**Arabidopsis thaliana Probable 6-phosphogluconolactonase 5 (PGL5)**

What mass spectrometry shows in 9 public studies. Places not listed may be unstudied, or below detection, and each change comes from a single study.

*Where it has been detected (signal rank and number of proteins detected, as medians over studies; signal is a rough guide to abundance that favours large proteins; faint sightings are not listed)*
* leaf epidermis (Arabidopsis thaliana with Fusarium graminearum) — no. 1300 of 3600 (1 study)
* embryo — no. 990 of 1900 (1 study)
* whole plant — no. 2600 of 10000 (1 study)
* leaf — no. 1700 of 2800 (1 study)
* seedling — no. 2700 of 5700 (4 studies, 2100 to 3400)
* leaf epidermis — no. 2300 of 3700 (1 study)

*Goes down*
* ciaf1-1 mutant vs wild type Col-0 [leaves of mature rosette of Arabidopsis thaliana]: 1.4x (n=2)